Title: Tti2 (TELO2-interacting protein 2), Mus musculus

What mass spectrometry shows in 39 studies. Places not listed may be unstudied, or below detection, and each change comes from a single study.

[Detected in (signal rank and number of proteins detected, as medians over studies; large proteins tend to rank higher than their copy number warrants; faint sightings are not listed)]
- B cells [no. 2300 of 7500 (1 study)]
- T-cell blasts [no. 2000 of 4100 (1 study)]
- ML-1 cells [no. 2800 of 7000 (1 study)]
- γδT17 cells [no. 3100 of 6100 (1 study)]
- embryo head [no. 3700 of 7400 (1 study)]
- mini-oocytes [no. 3500 of 6000 (1 study)]
- immortalized macrophages [no. 3300 of 4900 (1 study)]
- C2C12 cells [no. 4100 of 7200 (1 study)]
- lung fibroblasts [no. 4100 of 7100 (1 study)]
- CD8+ T cells [no. 4500 of 7700 (3 studies, 4000 to 4900)]
- testis [no. 5100 of 9500 (2 studies, 4100 to 6100)]
- cortex [no. 4300 of 6700 (1 study)]
- hippocampus [no. 4400 of 6800 (1 study)]
- anterior presomitic mesoderm [no. 4700 of 7500 (1 study)]
- B16-F10 cells [no. 4600 of 7400 (1 study)]
- somites [no. 4700 of 7500 (1 study)]
- E0771 cells [no. 4200 of 6000 (1 study)]
- embryonic stem cells [no. 4700 of 7200 (3 studies, 4600 to 4900)]
- posterior presomitic mesoderm [no. 4800 of 7400 (1 study)]
- activated B cells [no. 5000 of 7800 (2 studies, 4900 to 5100)]
- hepatoma cells [no. 5300 of 8600 (1 study)]
- blood progenitor cells [no. 5200 of 8300 (1 study)]
- Th2 cells [no. 5000 of 7200 (1 study)]
- cortical neurons [no. 5500 of 8600 (1 study)]
- BV-2 cells [no. 5600 of 8100 (1 study)]
- glomeruli [no. 6300 of 9700 (1 study)]

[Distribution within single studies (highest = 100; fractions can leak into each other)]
- fractions of neural stem cells: cytosol 100, whole 65, nucleus 32
- fractions of 4T1 cells: small extracellular vesicles 100, 2800 g pellet 79, large extracellular vesicles 48, blebbisomes 41

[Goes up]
- LPS + IL-4 stimulation vs naive — primary B cells from mouse lymph nodes, activated in culture — 5-fold (n=3)
- activated vs naive — primary B cells from mouse lymph nodes — 9.4-fold (n=3)
- LPS and IL-4 (24 h) vs naive — CD19+ B cells sorted from lymph nodes of adult C57BL/6 mice — 7-fold (n=3)
- anti-CD40 (40 h) vs naive — B cells purified from lymph nodes of adult C57BL/6 mice — 3.5-fold (n=3)
- anti-CD40 + IL-4 (40 h) vs naive — B cells purified from lymph nodes of adult C57BL/6 mice — 7.3-fold (n=3)
- anti-IgM (40 h) vs naive — B cells purified from lymph nodes of adult C57BL/6 mice — 7.3-fold (n=3)
- anti-IgM + anti-CD40 (40 h) vs naive — B cells purified from lymph nodes of adult C57BL/6 mice — 8.5-fold (n=3); this study has 2 more such comparisons
- Compound 27 Elovl1 inhibitor (7 days) vs vehicle — membrane fraction of bone marrow cells from INR leukemic mice co-cultured with bone marrow endothelial cells — 1.6-fold (n=3)
- CD3/CD28 stimulation for 48 h vs not stimulated, Foxk1 knockout — CD8+ T cells from wild-type mice — 2.2-fold (n=4)
- 4 weeks vs 1 week of age — kidney of C57BL/6J mice — 2.4-fold (n=10)
- 4F mini-oocytes (day 21) vs in vivo fully grown oocytes — oocyte-like cells (mini-oocytes) induced in culture from mouse embryonic stem cells vs fully grown oocytes collected from ovaries of mice — 1.5-fold (n=3)

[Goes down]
- CYLD-deficient vs wild-type, day 3 of reprogramming — mouse embryonic fibroblasts and early iPSC colonies during reprogramming with Yamanaka factors — 2.4-fold (n=3)
- medium from Atg7 knockout adipocytes vs medium from wild type adipocytes, both on high-fat diet — medium conditioned for 24 h by gonadal white adipose tissue adipocytes from high-fat-diet-fed mice — 4.4-fold (n=4)
- IgE, IL-4 and IL-33 vs untreated — cultured primary mouse mast cells — 1.7-fold (n=4)
- 4 weeks vs 1 week of age — spleen of C57BL/6J mice — 1.7-fold (n=10)
- fluvastatin pre-treatment vs none, both LPS + IL-4 in cholesterol-free medium — splenic B cells from adult C57BL/6J mice — 1.5-fold (n=4)
- cold (5 °C) vs thermoneutral (30 °C), 3 weeks — subcutaneous white adipose tissue of male C57BL/6J mice — 1.8-fold (n=5)

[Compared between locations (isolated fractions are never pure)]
- nucleus vs cytosol — mouse neural stem cells — 3-fold lower (n=4)
- TIS vs parental cell lysate — Mus musculus T-cell blasts — quantified only in CD4 T cells (n=3)

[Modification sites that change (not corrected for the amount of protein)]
- S21 phosphorylation (Q8BGV4): 4OHT induction of cRAF-ErT2 (2 h) vs non-induced, both with DMSO — Erk1-knockout, Erk2-null mouse embryonic stem cells expressing analogue-sensitive Erk2 Q103A and inducible cRAF-ErT2 — 2.5-fold higher (n=3)
- S21 phosphorylation (Q8BGV4): 1-NM-PP1 vs DMSO pretreatment, both with 4OHT induction — Erk1-knockout, Erk2-null mouse embryonic stem cells expressing analogue-sensitive Erk2 Q103A and inducible cRAF-ErT2 — 2-fold lower (n=3)